== Dmel\CG6178 (Luciferin 4-monooxygenase), Drosophila melanogaster ==

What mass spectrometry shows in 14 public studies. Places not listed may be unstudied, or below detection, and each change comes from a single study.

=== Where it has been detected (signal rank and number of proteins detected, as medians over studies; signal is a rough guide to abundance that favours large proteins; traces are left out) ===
  larva | no. 480 of 5100 (2 studies, 370 to 590)
  prepupa | no. 740 of 6900 (1 study)
  whole body | no. 630 of 4300 (2 studies, 610 to 640)
  flight muscle | no. 540 of 2200 (1 study)
  S2R+ cells | no. 770 of 4200 (1 study)
  testis | no. 1200 of 5700 (1 study)
  midgut | no. 610 of 1400 (3 studies, 500 to 690)
  head | no. 2000 of 5300 (3 studies, 910 to 2500)

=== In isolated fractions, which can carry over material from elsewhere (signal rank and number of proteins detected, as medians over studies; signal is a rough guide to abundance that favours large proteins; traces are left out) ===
  L2-4 cells, soluble nuclear extract | no. 400 of 3800 (1 study)
  L2-4 cells, chromatin | no. 500 of 3400 (1 study)
  S2 cells, lipid droplets | no. 1200 of 4100 (1 study)

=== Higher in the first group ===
  heterozygous atg2 mutation vs mtDNA mutator alone [whole third instar Drosophila melanogaster larvae]: 1.6-fold (n=4)

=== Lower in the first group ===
  Virilizer knockdown vs lacZ control knockdown [Drosophila S2R+ cells]: 1.6-fold (n=4)